== Adenylosuccinate synthetase (purA), Rhizobium favelukesii ==

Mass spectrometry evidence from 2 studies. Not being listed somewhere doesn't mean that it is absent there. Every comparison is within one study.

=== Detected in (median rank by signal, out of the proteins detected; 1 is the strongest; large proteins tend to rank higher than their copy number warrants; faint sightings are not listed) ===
- cultured cells | rank 330 of 3300 (1 study)

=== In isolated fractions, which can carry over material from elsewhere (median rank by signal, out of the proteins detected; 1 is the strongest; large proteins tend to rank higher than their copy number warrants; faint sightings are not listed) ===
- cultured cells, cytosol | rank 120 of 1800 (1 study)
- cultured cells, membranes | rank 200 of 2800 (1 study)